Drosophila melanogaster CG8108 (CG8108, isoform A)

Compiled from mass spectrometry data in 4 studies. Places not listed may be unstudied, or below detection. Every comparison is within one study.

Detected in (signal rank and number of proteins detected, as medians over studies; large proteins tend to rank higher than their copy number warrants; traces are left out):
* whole body — no. 1600 of 3100 (1 study)
* S2R+ cells — no. 1900 of 4200 (1 study)

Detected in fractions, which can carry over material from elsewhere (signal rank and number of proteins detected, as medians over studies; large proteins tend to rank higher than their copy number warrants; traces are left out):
* S2 cells, lipid droplets — no. 630 of 4100 (1 study)
* embryo, nucleus — no. 650 of 3600 (1 study)

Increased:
* Drosophila S2R+ cells | Fl(2)d knockdown vs lacZ control knockdown | 1.9× (n=4)
* Drosophila S2R+ cells | Virilizer knockdown vs lacZ control knockdown | 1.8× (n=4)